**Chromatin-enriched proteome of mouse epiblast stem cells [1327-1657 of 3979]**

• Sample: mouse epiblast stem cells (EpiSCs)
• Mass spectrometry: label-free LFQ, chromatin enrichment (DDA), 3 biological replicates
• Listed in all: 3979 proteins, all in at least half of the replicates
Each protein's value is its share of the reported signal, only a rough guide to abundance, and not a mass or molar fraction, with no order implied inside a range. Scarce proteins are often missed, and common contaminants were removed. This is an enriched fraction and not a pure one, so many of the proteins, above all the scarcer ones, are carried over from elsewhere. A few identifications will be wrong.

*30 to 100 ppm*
• 1810009A15Rik – Uncharacterized protein C11orf98 homolog
• Abcf1 – ATP-binding cassette sub-family F member 1
• Abt1 – Activator of basal transcription 1
• Acat2 – Acetyl-CoA acetyltransferase, cytosolic
• Aco2 – Aconitate hydratase, mitochondrial
• Acp1 – Low molecular weight phosphotyrosine protein phosphatase
• Actr1a – Alpha-centractin
• Actr3 – Actin-related protein 3
• Add1 – Alpha-adducin
• Afap1 – Actin filament-associated protein 1
• Ago2 – Protein argonaute-2
• Aimp1 – Aminoacyl tRNA synthase complex-interacting multifunctional protein 1
• Akr1a1 – Aldo-keto reductase family 1 member A1
• Alkbh5 – RNA demethylase ALKBH5
• Anxa4 – Annexin A4
• Ap3d1 – AP-3 complex subunit delta-1
• Arf1/Arf3/Arf2 – ADP-ribosylation factor 1
• Arid1b – AT-rich interactive domain-containing protein 1B
• Arid3b – AT-rich interactive domain-containing protein 3B
• Atad2b – ATPase family, AAA domain containing 2B
• Atad5 – ATPase family AAA domain-containing protein 5
• Atf7ip – Activating transcription factor 7-interacting protein 1
• Atp1a1 – Sodium/potassium-transporting ATPase subunit alpha-1
• Atr – Serine/threonine-protein kinase ATR
• Atxn2l – Ataxin-2-like protein
• Bag6 – Large proline-rich protein BAG6
• Bcar1 – Breast cancer anti-estrogen resistance protein 1
• Bccip – BRCA2 and CDKN1A-interacting protein
• Bend3 – BEN domain-containing protein 3
• Blm – RecQ-like DNA helicase BLM
• Brca1 – Breast cancer type 1 susceptibility protein homolog
• Bud13 – BUD13 homolog
• Bud31 – Protein BUD31 homolog
• Camsap3 – Calmodulin-regulated spectrin-associated protein 3
• Capza1 – F-actin-capping protein subunit alpha-1
• Capza2 – F-actin-capping protein subunit alpha-2
• Carnmt1 – Carnosine N-methyltransferase
• Cars1 – Cysteine--tRNA ligase, cytoplasmic
• Casp3 – Caspase-3
• Cat – Catalase
• Ccdc12 – Coiled-coil domain-containing protein 12
• Ccdc25 – Coiled-coil domain-containing protein 25
• Ccnh – Cyclin-H
• Ccnt1 – Cyclin-T1
• Cd2bp2 – CD2 antigen cytoplasmic tail-binding protein 2
• Cdc40 – Pre-mRNA-processing factor 17
• Cdc42 – Cell division control protein 42 homolog
• Cdk13 – Cyclin-dependent kinase 13
• Cdk7 – Cyclin-dependent kinase 7
• Cdk9 – Cyclin-dependent kinase 9
• Cenpe – Centromere-associated protein E
• Cep170b – Centrosomal protein of 170 kDa protein B
• Cggbp1 – CGG triplet repeat-binding protein 1
• Chaf1a – Chromatin assembly factor 1 subunit A
• Chaf1b – Chromatin assembly factor 1 subunit B
• Chd7 – Chromodomain-helicase-DNA-binding protein 7
• Chtf18 – Chromosome transmission fidelity protein 18 homolog
• Cip2a – Protein CIP2A
• Clasp1 – CLIP-associating protein 1
• Clasp2 – CLIP-associating protein 2
• Cmas – N-acylneuraminate cytidylyltransferase
• Cmtr1 – Cap-specific mRNA (nucleoside-2'-O-)-methyltransferase 1
• Copg2 – Coatomer subunit gamma-2
• Cops2 – COP9 signalosome complex subunit 2
• Cops3 – COP9 signalosome complex subunit 3
• Cops4 – COP9 signalosome complex subunit 4
• Coro1c – Coronin-1C
• Cpne3 – Copine-3
• Ctbp1 – C-terminal-binding protein 1
• Cul3 – Cullin-3
• Cul5 – Cullin-5
• Cwf19l1 – CWF19-like protein 1
• Cxxc1 – CXXC-type zinc finger protein 1
• Dbnl – Drebrin-like protein
• Dcp1a – mRNA-decapping enzyme 1A
• Ddx20 – Probable ATP-dependent RNA helicase DDX20
• Dhx16 – Pre-mRNA-splicing factor ATP-dependent RNA helicase DHX16
• Dhx36 – ATP-dependent DNA/RNA helicase DHX36
• Dnajb6 – DnaJ homolog subfamily B member 6
• Dnajc2 – DnaJ homolog subfamily C member 2
• Dnmt3l – DNA (cytosine-5)-methyltransferase 3-like
• Dock6 – Dedicator of cytokinesis protein 6
• Drosha – Ribonuclease 3
• Dtymk – Thymidylate kinase
• Dus3l – tRNA-dihydrouridine(47) synthase [NAD(P)(+)]-like
• Dut – Deoxyuridine 5'-triphosphate nucleotidohydrolase
• Ect2 – Protein ECT2
• Edc3 – Enhancer of mRNA-decapping protein 3
• Eef1b – Elongation factor 1-beta
• Eif4b – Eukaryotic translation initiation factor 4B
• Eif4e – Eukaryotic translation initiation factor 4E
• Eif6 – Eukaryotic translation initiation factor 6
• Elac2 – Zinc phosphodiesterase ELAC protein 2
• Ell – RNA polymerase II elongation factor ELL
• Eloa – Elongin-A
• Emc8 – ER membrane protein complex subunit 8
• Enah – Protein enabled homolog
• Eps8l2 – Epidermal growth factor receptor kinase substrate 8-like protein 2
• Esrrb – Steroid hormone receptor ERR2
• Etfa – Electron transfer flavoprotein subunit alpha, mitochondrial
• Exosc2 – Exosome complex component RRP4
• Exosc9 – Exosome complex component RRP45
• F6QH50
• Faf1 – FAS-associated factor 1
• Fbxl19 – F-box/LRR-repeat protein 19
• Fermt2 – Fermitin family homolog 2
• Fkbp3 – Peptidyl-prolyl cis-trans isomerase FKBP3
• Fnbp4 – Formin-binding protein 4
• Fto – Alpha-ketoglutarate-dependent dioxygenase FTO
• Fyttd1 – UAP56-interacting factor
• G3bp2 – Ras GTPase-activating protein-binding protein 2
• Gabpa – GA-binding protein alpha chain
• Get3 – ATPase GET3
• Gnb2 – Guanine nucleotide-binding protein G(I)/G(S)/G(T) subunit beta-2
• Gpatch4 – G patch domain-containing protein 4
• Gpatch8 – G patch domain-containing protein 8
• Gpc4 – Glypican-4
• Gps1 – COP9 signalosome complex subunit 1
• Grhpr – Glyoxylate reductase/hydroxypyruvate reductase
• Gspt1 – Eukaryotic peptide chain release factor GTP-binding subunit ERF3A
• Gtf3c2 – General transcription factor 3C polypeptide 2
• H2bu2/H2bc26/H2bc21 – H2B.U histone 2
• Hgs – Hepatocyte growth factor-regulated tyrosine kinase substrate
• Hltf – Helicase-like transcription factor
• Hmgn1 – Non-histone chromosomal protein HMG-14
• Hspa14 – Heat shock 70 kDa protein 14
• Hspa1a – Heat shock 70 kDa protein 1A
• Hspbap1 – HSPB1-associated protein 1
• Hspbp1 – Hsp70-binding protein 1
• Htatsf1 – 17S U2 SnRNP complex component HTATSF1
• Idh1 – Isocitrate dehydrogenase [NADP] cytoplasmic
• Igfbp2 – Insulin-like growth factor-binding protein 2
• Ilk – Scaffold protein ILK
• Immt – MICOS complex subunit Mic60
• Impact – Protein IMPACT
• Inppl1 – Phosphatidylinositol 3,4,5-trisphosphate 5-phosphatase 2
• Ints10 – Integrator complex subunit 10
• Ints11 – Integrator complex subunit 11
• IntS13 – Integrator complex subunit 13
• Ints2 – Integrator complex subunit 2
• Ints6 – Integrator complex subunit 6
• Ints9 – Integrator complex subunit 9
• Itsn1 – Intersectin-1
• Jpt2 – Jupiter microtubule associated homolog 2
• Kank2 – KN motif and ankyrin repeat domain-containing protein 2
• Kat6b – Histone acetyltransferase KAT6B
• Kdm2a – Lysine-specific demethylase 2A
• Kdm5c – Lysine-specific demethylase 5C
• Kdm6a – Lysine-specific demethylase 6A
• Kifc1 – Kinesin-like protein KIFC1
• Kmt2d – Histone-lysine N-methyltransferase 2D
• Kpna3 – Importin subunit alpha-4
• Lancl1 – Glutathione S-transferase LANCL1
• Ldb1 – LIM domain-binding protein 1
• Leng8 – Leukocyte receptor cluster member 8 homolog
• Lsm4 – U6 snRNA-associated Sm-like protein LSm4
• Map2k1 – Dual specificity mitogen-activated protein kinase kinase 1
• Map4k4 – Mitogen-activated protein kinase kinase kinase kinase 4
• Map4k5 – Mitogen-activated protein kinase kinase kinase kinase 5
• Mapre1 – Microtubule-associated protein RP/EB family member 1
• Mat2b – Methionine adenosyltransferase 2 subunit beta
• Maz – Myc-associated zinc finger protein
• Mdk – Midkine
• Med14 – Mediator of RNA polymerase II transcription subunit 14
• Med17 – Mediator of RNA polymerase II transcription subunit 17
• Med23 – Mediator of RNA polymerase II transcription subunit 23
• Mettl3 – N(6)-adenosine-methyltransferase catalytic subunit METTL3
• Mia3 – Transport and Golgi organization protein 1 homolog
• Mlh1 – DNA mismatch repair protein Mlh1
• Morf4l2 – Mortality factor 4-like protein 2
• Msto1 – Protein misato homolog 1
• Nbn – Nibrin
• Ncapg2 – Condensin-2 complex subunit G2
• Nckap1 – Nck-associated protein 1
• Ncoa3 – Nuclear receptor coactivator 3
• Ndc1 – Nucleoporin NDC1
• Nfatc2ip – NFATC2-interacting protein
• Nherf1 – Na(+)/H(+) exchange regulatory cofactor NHE-RF1
• Nhp2 – H/ACA ribonucleoprotein complex subunit 2
• Nisch – Nischarin
• Noc3l – Nucleolar complex protein 3 homolog
• Nol7 – U3 small nucleolar RNA-associated protein NOL7
• Nom1 – Nucleolar MIF4G domain-containing protein 1
• Npepps – Puromycin-sensitive aminopeptidase
• Nucks1 – Nuclear ubiquitous casein and cyclin-dependent kinase substrate 1
• Nudt5 – ADP-sugar pyrophosphatase
• Nup43 – Nucleoporin Nup43
• Nup98 – Nuclear pore complex protein Nup98-Nup96
• P4hb – Protein disulfide-isomerase
• Pacsin2 – Protein kinase C and casein kinase substrate in neurons protein 2
• Paxbp1 – PAX3- and PAX7-binding protein 1
• Pcid2 – PCI domain-containing protein 2
• Pdap1 – 28 kDa heat- and acid-stable phosphoprotein
• Pdcd4 – Programmed cell death protein 4
• Pdia4 – Protein disulfide-isomerase A4
• Pdia6 – Protein disulfide-isomerase A6
• Pdlim2 – PDZ and LIM domain protein 2
• Pfdn2 – Prefoldin subunit 2
• Phc1 – Polyhomeotic-like protein 1
• Phf5a – PHD finger-like domain-containing protein 5A
• Pik3c2a – Phosphatidylinositol 4-phosphate 3-kinase C2 domain-containing subunit alpha
• Pmvk – Phosphomevalonate kinase
• Pnkp – Bifunctional polynucleotide phosphatase/kinase
• Pno1 – RNA-binding protein PNO1
• Pold3 – DNA polymerase delta subunit 3
• Pole – DNA polymerase epsilon catalytic subunit A
• Polr1e – DNA-directed RNA polymerase I subunit RPA49
• Ppih – Peptidyl-prolyl cis-trans isomerase H
• Ppp2r1b – Serine/threonine-protein phosphatase 2A 65 kDa regulatory subunit A beta isoform
• Ppp4r2 – Serine/threonine-protein phosphatase 4 regulatory subunit 2
• Prcc – Papillary Renal Cell carcinoma (Translocation-associated)
• Prkci – Protein kinase C iota type
• Prps1 – Ribose-phosphate pyrophosphokinase 1
• Prr12 – Proline-rich protein 12
• Psma7 – Proteasome subunit alpha type-7
• Psmd14 – 26S proteasome non-ATPase regulatory subunit 14
• Psmd7 – 26S proteasome non-ATPase regulatory subunit 7
• Psme1 – Proteasome activator complex subunit 1
• Psme3ip1 – PSME3-interacting protein
• Psme4 – Proteasome activator complex subunit 4
• Psrc1 – Proline/serine-rich coiled-coil protein 1
• Ptbp3 – Polypyrimidine tract-binding protein 3
• Ptpn2 – Tyrosine-protein phosphatase non-receptor type 2
• Pus1 – Pseudouridylate synthase 1 homolog
• Rab11b/Rab11a – Ras-related protein Rab-11B
• Rab1a – Ras-related protein Rab-1A
• Rab7a – Ras-related protein Rab-7a
• Rac1 – Ras-related C3 botulinum toxin substrate 1
• Rad23b – UV excision repair protein RAD23 homolog B
• Rbbp5 – Retinoblastoma-binding protein 5
• Rbm33 – RNA-binding protein 33
• Rbm6 – RNA binding motif protein 6
• Rbmx2 – RNA-binding motif protein, X-linked 2
• Resf1 – Retroelement silencing factor 1
• Riox2 – Ribosomal oxygenase 2
• Rngtt – mRNA-capping enzyme
• Rpa2 – Replication protein A 32 kDa subunit
• Rpl21 – Large ribosomal subunit protein eL21
• Rpl36a – Large ribosomal subunit protein eL42
• Rps10 – Small ribosomal subunit protein eS10
• Rps19bp1 – Active regulator of SIRT1
• Rps28 – Small ribosomal subunit protein eS28
• Rrbp1 – Ribosome-binding protein 1
• Rrp8 – Ribosomal RNA-processing protein 8
• Rtn4 – Reticulon-4
• Sall2 – Sal-like protein 2
• Sbds – Ribosome maturation protein SBDS
• Sbno1 – Protein strawberry notch homolog 1
• Scrib – Protein scribble homolog
• Sde2 – Splicing regulator SDE2
• Sec16a – Protein transport protein Sec16A
• Sec24c – SEC24 homolog C, COPII coat complex component
• Sec61b – Protein transport protein Sec61 subunit beta
• Seh1l – Nucleoporin SEH1
• Septin9 – Septin-9
• Setd2 – Histone-lysine N-methyltransferase SETD2
• Setx – Probable helicase senataxin
• Sfswap – Splicing factor, suppressor of white-apricot homolog
• Sgo2a – Shugoshin 2A
• Sh3gl1 – Endophilin-A2
• Shmt1 – Serine hydroxymethyltransferase, cytosolic
• Sinhcaf – SIN3-HDAC complex-associated factor
• Sirt1 – NAD-dependent protein deacetylase sirtuin-1
• Skp1 – S-phase kinase-associated protein 1
• Slu7 – Pre-mRNA-splicing factor SLU7
• Slx9 – Ribosome biogenesis protein SLX9 homolog
• Snrpc – U1 small nuclear ribonucleoprotein C
• Spin1 – Spindlin-1
• Spr – Sepiapterin reductase
• Sptbn2 – Spectrin beta chain
• Srbd1 – S1 RNA-binding domain-containing protein 1
• Srek1 – Splicing regulatory glutamine/lysine-rich protein 1
• Srfbp1 – Serum response factor-binding protein 1
• Srgap2 – SLIT-ROBO Rho GTPase-activating protein 2
• Srp68 – Signal recognition particle subunit SRP68
• Srp72 – Signal recognition particle subunit SRP72
• Srpk1 – SRSF protein kinase 1
• Srsf4 – Serine/arginine-rich splicing factor 4
• Stmn1 – Stathmin
• Stn1 – CST complex subunit STN1
• Syne2 – Nesprin-2
• Tada3 – Transcriptional adapter 3
• Taf6 – Transcription initiation factor TFIID subunit 6
• Tars1 – Threonine--tRNA ligase 1, cytoplasmic
• Tasor2 – Protein TASOR 2
• Tcf20 – Transcription factor 20
• Terf1 – Telomeric repeat-binding factor 1
• Thoc5 – THO complex subunit 5 homolog
• Thoc6 – THO complex subunit 6 homolog
• Thyn1 – Thymocyte nuclear protein 1
• Tial1 – Nucleolysin TIAR
• Tma7 – Translation machinery-associated protein 7
• Tmem214 – Transmembrane protein 214
• Tnpo2 – Transportin-2
• Tomm70 – Mitochondrial import receptor subunit TOM70
• Triobp – TRIO and F-actin-binding protein
• Trir – Telomerase RNA component interacting RNase
• Trmt1l – tRNA (guanine(27)-N(2))-dimethyltransferase
• Tufm – Elongation factor Tu, mitochondrial
• Ubap2l – Ubiquitin-associated protein 2-like
• Ube2k – Ubiquitin-conjugating enzyme E2 K
• Ube2v1 – Ubiquitin-conjugating enzyme E2 variant 1
• Ubr2 – E3 ubiquitin-protein ligase UBR2
• Ubr7 – Putative E3 ubiquitin-protein ligase UBR7
• Uchl1 – Ubiquitin carboxyl-terminal hydrolase isozyme L1
• Unc45a – Protein unc-45 homolog A
• Upp1 – Uridine phosphorylase 1
• Uso1 – General vesicular transport factor p115
• Usp10 – Ubiquitin carboxyl-terminal hydrolase 10
• Usp34 – Ubiquitin carboxyl-terminal hydrolase 34
• Usp4 – Ubiquitin carboxyl-terminal hydrolase 4
• Utp11 – Probable U3 small nucleolar RNA-associated protein 11
• Utp3 – Something about silencing protein 10
• Vapa – Vesicle-associated membrane protein-associated protein A
• Vdac2 – Non-selective voltage-gated ion channel VDAC2
• Vps4b – Vacuolar protein sorting-associated protein 4B
• Wdr1 – WD repeat-containing protein 1
• Wdr70 – WD repeat-containing protein 70
• Wrnip1 – ATPase WRNIP1
• Xpo4 – Exportin-4
• Yeats2 – YEATS domain-containing protein 2
• Ythdc1 – YTH domain-containing protein 1
• Yy1 – Transcriptional repressor protein YY1
• Zfp1005 – Zinc finger protein 1005
• Zfp292 – Zinc finger protein 292
• Zfp57 – Zinc finger protein 57
• Zfp62 – Zinc finger protein 62
• Zmat2 – Zinc finger matrin-type protein 2
• Znf280c – Zinc finger protein 280C
• Znf609 – Zinc finger protein 609
• Znf830 – Zinc finger protein 830